Title: ACBP6 (Acyl-CoA-binding domain-containing protein 6) in Oryza sativa

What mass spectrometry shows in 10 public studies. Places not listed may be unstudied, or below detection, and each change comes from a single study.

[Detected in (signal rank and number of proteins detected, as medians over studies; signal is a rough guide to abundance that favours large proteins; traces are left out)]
* shoot (Oryza sativa with Rhizoctonia solani); no. 1100 of 4300 (1 study)
* leaf; no. 1500 of 6800 (6 studies, 910 to 6200)
* anther; no. 820 of 2000 (1 study)
* shoot; no. 1300 of 4300 (1 study)
* seed; no. 1600 of 6000 (1 study)
* leaf (Oryza sativa with Magnaporthe oryzae); no. 1000 of 2300 (1 study)
* cultured cells; no. 1100 of 1900 (1 study)
* seedling; no. 1800 of 4200 (1 study)